Sus scrofa THOC3 THO complex 3

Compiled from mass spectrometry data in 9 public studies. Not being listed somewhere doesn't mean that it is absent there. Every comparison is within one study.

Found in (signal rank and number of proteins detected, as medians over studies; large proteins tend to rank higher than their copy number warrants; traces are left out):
- granulosa cells  rank 1500 of 4300 (1 study)
- pancreatic ductal organoids  rank 2500 of 8300 (1 study)
- peripheral blood mononuclear cells  rank 1500 of 2800 (1 study)
- pancreas  rank 2400 of 6500 (2 studies, 2300 to 2400)
- lung  rank 2400 of 6100 (1 study)
- liver  rank 3500 of 5600 (1 study)
- longissimus dorsi muscle  rank 3500 of 5100 (1 study)
- right atrium  rank 3500 of 5200 (1 study)